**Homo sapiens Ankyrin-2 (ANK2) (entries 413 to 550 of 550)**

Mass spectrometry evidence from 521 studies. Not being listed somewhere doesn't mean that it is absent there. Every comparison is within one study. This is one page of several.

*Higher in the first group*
  human ReNcell neural stem cells differentiated into neurons; day 3 vs day 0 of neuronal induction, 3D culture: 1.6× (n=2); this study has 2 more such comparisons
  human SH-SY5Y neuroblastoma cells; retinoic acid (7 days) vs vehicle: 2.6× (n=3)
  human SH-SY5Y neuroblastoma cells; differentiated vs undifferentiated, wild type: 1.6× (n=3)
  human SH-SY5Y neuroblastoma cells; FT671 vs DMSO, undifferentiated: 1.8× (n=3)
  human SH-SY5Y neuroblastoma cells; retinoic acid in 10% FBS for 6 days vs undifferentiated: 1.7× (n=3)
  human SH-SY5Y neuroblastoma cells; retinoic acid then retinoic acid plus TPA in 10% FBS for 6 days vs undifferentiated: 1.7× (n=3)
  human SH-SY5Y neuroblastoma cells; retinoic acid in 3% FBS for 6 days vs undifferentiated: 2.2× (n=3)
  human SH-SY5Y neuroblastoma cells; retinoic acid then retinoic acid plus TPA in 3% FBS for 6 days vs undifferentiated: 2.1× (n=3)
  human SH-SY5Y neuroblastoma cells; differentiation for 10 days vs undifferentiated, wild type: 2.8× (n=3)
  intact dorsal forebrain-enriched telencephalic organoids grown from human H9 embryonic stem cells; day 60 vs day 40: 1.4× (n=3)
  intact dorsal forebrain-enriched telencephalic organoids grown from human H9 embryonic stem cells; day 90 vs day 60: 1.5× (n=3)
  human U-2 OS osteosarcoma cells; CPSF6 knockdown vs non-silencing control, both at 37 °C: 1.6× (n=4)
  human UM-Chor1 chordoma cells expressing Cas9; TBXT-inhibiting DARPin D4 vs control DARPin E3_5, both with non-targeting sgRNA: 1.9× (n=3)
  human UM-Chor1 chordoma cells expressing Cas9; TBXT-inhibiting DARPin D4 vs control DARPin E3_5, both with IGFBP3 knockout: 2× (n=3)
  tissue-engineered human veins; reconditioning with whole blood vs decellularized: 1.3× (n=15)
  human WI-38 fibroblast cells; aging vs control: 2×

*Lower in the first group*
  human A673 Ewing sarcoma cells; 3D culture vs 2D adherent culture, control shGFP cells: 1.4× (n=3)
  adrenal gland tissue from children; adrenocortical tumour vs normal adrenal tissue: 2.8× (n=32)
  surgically resected breast tissue from patients with triple-negative breast cancer; triple-negative breast tumor vs matched adjacent non-tumor tissue: 3.1× (n=9)
  human Caco-2 cells; TNFa-mix vs untreated: 1.7× (n=6)
  human Calu-3 lung adenocarcinoma cells; alpha variant SARS-CoV-2 (7 days) vs not infected: 1.3× (n=3)
  human pluripotent stem cell-derived cardiac organoids (DM-matured) with corrected DSP gene; INCB054329 vs vehicle in DSP-corrected organoids: 1.7× (n=4)
  colon tissue of patients with metastatic colorectal cancer; primary colorectal carcinoma vs normal adjacent mucosa: 8.3× (n=4)
  colon tissue from colorectal cancer patients; colorectal cancer tumor vs adjacent normal tissue: 1.8× (n=45)
  human gingival fibroblasts cultured in vitro; HSV-1 infection 72 h vs 0 h: 1.5× (n=3)
  human HAP1 cells; NAA30 knockout vs wild type: 12× (n=4)
  human HAP1 cells; NAA35 knockout vs wild type: quantified only in wild type (n=4)
  human HAP1 cells; NAA38 knockout vs wild type: 11× (n=4)
  human HCT116 colorectal cancer cells; BRG1 knockout after 8 months vs early time point: 2.1× (n=2)
  human HEK293 wild-type cells; hypoxia (1% O2, 1 week) vs normoxia (21% O2): 1.7× (n=3)
  mitoplasts from human HEK293 cells; ATPAF1, ATPAF2 and FMC1 triple knockout vs wild type: 1.6× (n=2)
  human HEK293T cells; MG132 vs DMSO in cysteine-free medium: 2.2× (n=4)
  human HEK293T cells; MLN4924 vs DMSO in cysteine-free medium: 2.2× (n=4)
  human HepG2 cells; JMJD5 knockout vs wild type: 1.7× (n=3)
  H9 human embryonic stem cells differentiating into induced neurons by NGN2 induction; day 1 vs day 0 of neuronal differentiation: 1.4× (n=2)
  H9 human embryonic stem cells differentiating into induced neurons by NGN2 induction; day 2 vs day 0 of neuronal differentiation: 1.3× (n=2)
  human induced pluripotent stem cells 201B7 vs human dermal fibroblasts HDF1388 in culture; iPSC 201B7 vs parental dermal fibroblasts: 10× (n=3)
  human iPSC-derived endothelial cells vs human induced pluripotent stem cells; iPSC-derived endothelial cells (day 21) vs undifferentiated iPSCs: 2.8× (n=3)
  human induced pluripotent stem cells differentiated into keratinocytes in culture; day 17 of differentiation vs day 0: 2.9× (n=5)
  human NGN3-inducible iPSC-derived neurons (NGN3m line) differentiated in culture; day 1 vs day 0 of doxycycline-induced NGN3 differentiation: 1.6× (n=3)
  human iPSC-derived (KOLF2.1J) neurons differentiated for 21 days; HSV-1 (MOI 1, 5 days) vs mock infection: 1.6× (n=3)
  human Ff-I01 iPSCs differentiated into hepatocyte-like cells in 2D culture; day 7 of differentiation vs day 0 iPSCs: 2× (n=3)
  human Ff-I01 iPSCs differentiated into hepatocyte-like cells in 2D culture; day 9 of differentiation vs day 0 iPSCs: 2.3× (n=3)
  human Ff-I01 iPSCs differentiated into hepatocyte-like cells in 2D culture; day 11 of differentiation vs day 0 iPSCs: 3.1× (n=3)
  human Ff-I01 iPSCs differentiated into hepatocyte-like cells in 2D culture; day 13 of differentiation vs day 0 iPSCs: 3.5× (n=3); this study has 2 more such comparisons
  human K029A melanoma cells; chronic BRAF-inhibitor resistant vs parental, both DMSO-treated: 1.5× (n=3)
  early-stage non-small cell lung cancer tumours; squamous cell carcinoma vs adenocarcinoma: 1.3× (n=32)
  early-stage non-small cell lung cancer tumours; large cell carcinoma vs adenocarcinoma: 1.4× (n=22)
  human NCI-H510 small cell lung cancer cells with doxycycline-inducible ONECUT2; ONECUT2 induction with doxycycline vs uninduced: 1.9× (n=4)
  human PC3 cells; compound T (48 h) vs DMSO: 5.5× (n=3)
  human induced pluripotent stem cell-derived retinal pigment epithelium monolayers; 48 h after enzymatic dissociation vs undissociated monolayer: 1.4× (n=3)
  human SEM B-cell acute lymphoblastic leukemia cells carrying an auxin-inducible degron on CTCF; CTCF degradation by IAA (24 h) vs untreated: 1.4× (n=3)
  human SEM B-cell acute lymphoblastic leukemia cells carrying an auxin-inducible degron on CTCF; CTCF degradation by IAA (48 h) vs untreated: 1.7× (n=3)
  human SH-SY5Y neuroblastoma cells; heterozygous USP7 knockout vs wild type, undifferentiated: 1.5× (n=3)
  human SH-SY5Y neuroblastoma cells; heterozygous USP7 knockout vs wild type, differentiated: 2.1× (n=3)
  full-thickness skin biopsies from leg wounds of healthy older adults; 7 days after wounding vs 1 day after wounding: 1.4× (n=14)
  human WERI-RB1 retinoblastoma cells; etoposide-resistant WERI-ETOR vs parental WERI-RB1: 2.9× (n=5)

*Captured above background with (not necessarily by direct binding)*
  anti-ubiquitin-pS65 and control IgG immunoprecipitates from frontal cortex of Alzheimer's disease patients; anti-pS65-Ub IP vs IgG isotype control IP: 16× (n=5)
  anti-HA pull-downs from human HEK293 cells; P44L HA-N-MYC pull-down vs control pull-down: quantified only in P44L N-MYC (n=2)
  antibody-guided proximity-labeling pull-downs from human HEK293T cells; anti-SSBP1 antibody vs control IgG: 7.4× (n=3)
  anti-HA pull-downs from human HEK293T cells; HA-GABARAP-L2 S87/88A pull-down vs HA-only control: quantified only in S87/88A (n=3)
  streptavidin pull-downs from human HEK293T cells transiently expressing BirA* fusion proteins; HDAC1-BirA* pull-down vs BirA*-NLS: 3.3× (n=3)
  human 293T cells expressing APEX2 alone or APEX2-tagged ER exit site components; APEX2-SEC13 vs APEX2 alone, in parental cells: quantified only in PAR SEC13 (n=4)

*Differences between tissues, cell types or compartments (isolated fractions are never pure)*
  Homo sapiens; primary adipocytes vs stromal vascular fraction: 3.1× lower (n=7)
  extracellular vesicles isolated by density gradient from postmortem brain tissue of individuals with Alzheimer's disease; density fraction 4 (endo-lysosomal-enriched EVs) vs fraction 1 (plasma membrane-enriched EVs): 2.7× higher (n=8)
  extracellular vesicles isolated by density gradient from postmortem brain tissue of individuals with Alzheimer's disease; density fraction 8 vs fraction 1: 2× higher (n=5)
  cortical brain tissue of healthy adult humans; isolated cerebral vessels vs bulk cortical tissue: 6.6× lower (n=4)
  Homo sapiens; fibroblasts vs iPSCs: 1.4× higher (n=3)
  Homo sapiens; hepatic stellate cells vs hepatocytes: quantified only in Stellate cells (n=3)
  Homo sapiens; HUVECs vs iPSCs: quantified only in iPSC (n=3)
  sorted cells of the IDH1-mutant astrocytoma-derived line LGG275 after growth factor withdrawal; CD44-negative GLAST-negative oligodendrocyte-like cells vs CD44-positive GLAST-positive astrocyte-like cells: 2.1× lower (n=3)
  formalin-fixed paraffin-embedded mid-gestation human fetal brain tissue (14-16 gestational weeks); spinal cord vs cerebral cortex: 4.2× higher (n=6)
  Homo sapiens; whole adipose tissue vs stromal vascular fraction: 1.5× lower (n=7)
  laser-microdissected formalin-fixed post-mortem human brain tissue; white matter vs cortex in control brain: 2× lower (n=3)

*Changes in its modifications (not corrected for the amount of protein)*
  S1461 phosphorylation (Q01484): human pluripotent stem cells differentiating into cerebral organoids; 4 days vs 0 min of differentiation: 1.4× lower (n=4)
  S1755 phosphorylation (Q01484): human pluripotent stem cells differentiating into cerebral organoids; 8 days vs 0 min of differentiation: 6.7× higher (n=4)
  S1822 phosphorylation (Q01484): human pluripotent stem cells differentiating into cerebral organoids; 4 days vs 0 min of differentiation: 1.4× lower (n=4)
  S1846 phosphorylation (Q01484): human pluripotent stem cells differentiating into cerebral organoids; 4 days vs 0 min of differentiation: 1.5× lower (n=4)
  S1855 phosphorylation (Q01484): human pluripotent stem cells differentiating into cerebral organoids; 8 days vs 0 min of differentiation: 3× higher (n=4)
  S1858 phosphorylation (Q01484): human pluripotent stem cells differentiating into cerebral organoids; 4 days vs 0 min of differentiation: 1.7× lower (n=4)
  S1879 phosphorylation (Q01484): human pluripotent stem cells differentiating into cerebral organoids; 8 days vs 0 min of differentiation: 2.4× higher (n=4)
  S1882 phosphorylation (Q01484): human pluripotent stem cells differentiating into cerebral organoids; 4 days vs 0 min of differentiation: 1.5× lower (n=4)
  S1905 phosphorylation (Q01484): human pluripotent stem cells differentiating into cerebral organoids; 4 days vs 0 min of differentiation: 1.6× lower (n=4)
  S1929 phosphorylation (Q01484): human pluripotent stem cells differentiating into cerebral organoids; 4 days vs 0 min of differentiation: 1.6× lower (n=4)
  S1964 phosphorylation (Q01484): human pluripotent stem cells differentiating into cerebral organoids; 4 days vs 0 min of differentiation: 1.8× lower (n=4)
  S1976 phosphorylation (Q01484): human pluripotent stem cells differentiating into cerebral organoids; 4 days vs 0 min of differentiation: 1.8× lower (n=4)
  S2072 phosphorylation (Q01484): human OVCAR5 ovarian cancer cells; cisplatin for 24 h vs untreated, V5 control cells: 2.7× lower (n=4)
  S2072 phosphorylation (Q01484): human OVCAR5 ovarian cancer cells; cisplatin for 24 h vs untreated, V5-CT45 cells: 6.7× lower (n=4)
  S2127 phosphorylation (Q01484): human pluripotent stem cells differentiating into cerebral organoids; 4 days vs 0 min of differentiation: 1.4× lower (n=4)
  S2250 phosphorylation (Q01484): human pluripotent stem cells differentiating into cerebral organoids; 4 days vs 0 min of differentiation: 1.3× lower (n=4)
  S2250 phosphorylation (Q01484): human pluripotent stem cells differentiating into cerebral organoids; 8 days vs 0 min of differentiation: 1.7× lower (n=4)
  S31 phosphorylation (Q01484): differentiated human SGBS adipocytes at day 12; 2 µM rosiglitazone vs solvent control: 5.3× higher (n=4)
  S31 phosphorylation (Q01484): differentiated human SGBS adipocytes at day 12 vs human SGBS preadipocytes; differentiated adipocytes (solvent) vs preadipocytes: 1.9× higher (n=4)
  S34 phosphorylation (Q01484): human ACHN kidney cancer cells with RICTOR shRNA vs human ACHN kidney cancer cells with scrambled shRNA; RICTOR shRNA vs scrambled shRNA, both not irradiated: 2.8× lower (n=4)
  S34 phosphorylation (Q01484): human RPE-1 retinal pigment epithelial cells; DYRK1A(WT)-SFB overexpression vs parental: 2.8× higher (n=4)
  S34 phosphorylation (Q01484): human RPE-1 retinal pigment epithelial cells; kinase-dead DYRK1A(K188R)-SFB vs wild-type DYRK1A-SFB overexpression: 2× lower (n=4)
  S34 phosphorylation (Q01484): differentiated human SGBS adipocytes at day 12; 2 µM rosiglitazone vs solvent control: 5.6× higher (n=4)
  S34 phosphorylation (Q01484): differentiated human SGBS adipocytes at day 12 vs human SGBS preadipocytes; differentiated adipocytes (solvent) vs preadipocytes: 1.8× higher (n=4)
  S3765 phosphorylation (Q01484): differentiated human SGBS adipocytes at day 12; 2 µM rosiglitazone vs solvent control: quantified only in rosiglitazone (n=4)
  S3793 phosphorylation (Q01484): left ventricle myocardium of adult humans; advanced heart failure vs non-failing control: 3.8× higher (n=8)
  S3793 phosphorylation (Q01484): differentiated human SGBS adipocytes at day 12; 2 µM rosiglitazone vs solvent control: 5.1× higher (n=4)
  S3793 phosphorylation (Q01484): differentiated human SGBS adipocytes at day 12 vs human SGBS preadipocytes; differentiated adipocytes (solvent) vs preadipocytes: 1.9× higher (n=4)
  S3793 phosphorylation (Q01484): human pluripotent stem cells differentiating into cerebral organoids; 4 days vs 0 min of differentiation: 1.5× lower (n=4)
  S3793 phosphorylation (Q01484): human pluripotent stem cells differentiating into cerebral organoids; 8 days vs 0 min of differentiation: 1.5× lower (n=4)
  S3795 phosphorylation (Q01484): differentiated human SGBS adipocytes at day 12 vs human SGBS preadipocytes; differentiated adipocytes (solvent) vs preadipocytes: quantified only in solvent (n=4)
  S3802 phosphorylation (Q01484): differentiated human SGBS adipocytes at day 12; 2 µM rosiglitazone vs solvent control: quantified only in rosiglitazone (n=4)
  S3823 phosphorylation (Q01484): human 59M ovarian cancer cells; CT45 siRNA vs control siRNA, untreated: 1.8× higher (n=4)
  S3823 phosphorylation (Q01484): human 59M ovarian cancer cells; CT45 siRNA vs control siRNA, carboplatin: 1.9× higher (n=4)
  S3823 phosphorylation (Q01484): human cardiac myocytes (HCM) in culture; 10% serum (10 min) vs untreated: 1.7× lower (n=4)
  S3823 phosphorylation (Q01484): human ML-1 cells; 10% serum (10 min) vs untreated: 1.6× lower (n=4)
  S3823 phosphorylation (Q01484): human RPE-1 retinal pigment epithelial cells; DYRK1A(WT)-SFB overexpression vs parental: 5× higher (n=4)
  S3823 phosphorylation (Q01484): human RPE-1 retinal pigment epithelial cells; kinase-dead DYRK1A(K188R)-SFB vs wild-type DYRK1A-SFB overexpression: 5× lower (n=4)
  S3823 phosphorylation (Q01484): differentiated human SGBS adipocytes at day 12; 2 µM rosiglitazone vs solvent control: 1.8× higher (n=4)
  S3823 phosphorylation (Q01484): differentiated human SGBS adipocytes at day 12 vs human SGBS preadipocytes; differentiated adipocytes (solvent) vs preadipocytes: 4× higher (n=4)
  S3823 phosphorylation (Q01484): human U251 glioblastoma cells; 10 µM ALGERNON (72 h) vs untreated: 2.6× lower (n=4)
  S3833 phosphorylation (Q01484): human ML-1 cells; 10% serum (10 min) vs untreated: 2.3× higher (n=4)
  S3833 phosphorylation (Q01484): differentiated human SGBS adipocytes at day 12; 2 µM rosiglitazone vs solvent control: 1.9× higher (n=4)
  S3833 phosphorylation (Q01484): differentiated human SGBS adipocytes at day 12 vs human SGBS preadipocytes; differentiated adipocytes (solvent) vs preadipocytes: 4.5× higher (n=4)
  S3840 phosphorylation (Q01484): human cardiac myocytes (HCM) in culture; 10% serum (10 min) vs untreated: 73× higher (n=4)
  S3845 phosphorylation (Q01484): human retinal pigment epithelial cells; USP7 inhibitor (2 h) vs untreated: 1.4× lower (n=3)
  S3845 phosphorylation (Q01484): human retinal pigment epithelial cells; USP7 inhibitor (4 h) vs untreated: 1.7× lower (n=2)
  S846 phosphorylation (Q01484): differentiated human SGBS adipocytes at day 12; 2 µM rosiglitazone vs solvent control: 6.3× higher (n=4)
  S846 phosphorylation (Q01484): differentiated human SGBS adipocytes at day 12 vs human SGBS preadipocytes; differentiated adipocytes (solvent) vs preadipocytes: 3.2× higher (n=4)
  S890 phosphorylation (Q01484): differentiated human SGBS adipocytes at day 12; 2 µM rosiglitazone vs solvent control: 8.7× higher (n=4)
  S898 phosphorylation (Q01484): human 59M ovarian cancer cells; CT45 siRNA vs control siRNA, untreated: 1.9× higher (n=4)
  S898 phosphorylation (Q01484): human pluripotent stem cells differentiating into cerebral organoids; 8 days vs 0 min of differentiation: 1.4× higher (n=4)
  S898 and/or S901 phosphorylation (Q01484): differentiated human SGBS adipocytes at day 12; 2 µM rosiglitazone vs solvent control: 4.6× higher (n=4)
  S898 and/or S901 phosphorylation (Q01484): differentiated human SGBS adipocytes at day 12 vs human SGBS preadipocytes; differentiated adipocytes (solvent) vs preadipocytes: 2.7× higher (n=4)
  S898 and/or S901 and/or S903 phosphorylation (Q01484): human SH-SY5Y neuroblastoma cells, serum-starved for 4 h; insulin (10 nM, 15 min) vs unstimulated: 2.4× lower (n=5)
  S901 phosphorylation (Q01484): human 59M ovarian cancer cells; CT45 siRNA vs control siRNA, untreated: 1.9× higher (n=4)
  S919 phosphorylation (Q01484): left ventricle myocardium of adult humans; advanced heart failure vs non-failing control: 2.7× lower (n=8)
  S919 phosphorylation (Q01484): human ML-1 cells; 10% serum (10 min) vs untreated: 2.4× lower (n=4)
  T2239 phosphorylation (Q01484): human pluripotent stem cells differentiating into cerebral organoids; 8 days vs 0 min of differentiation: 11× higher (n=4)
  T3651 phosphorylation (Q01484): human MIA PaCa-2 cells; 10% serum (10 min) vs untreated: 21× higher (n=4)
  T3797 phosphorylation (Q01484): differentiated human SGBS adipocytes at day 12; 2 µM rosiglitazone vs solvent control: quantified only in rosiglitazone (n=4)
  T3814 phosphorylation (Q01484): human cardiac myocytes (HCM) in culture; 10% serum (10 min) vs untreated: 3.2× higher (n=4)
  T838 phosphorylation (Q01484): differentiated human SGBS adipocytes at day 12; 2 µM rosiglitazone vs solvent control: quantified only in rosiglitazone (n=4)
  Y915 phosphorylation (Q01484): human cardiac myocytes (HCM) in culture; 10% serum (10 min) vs untreated: 110× lower (n=4)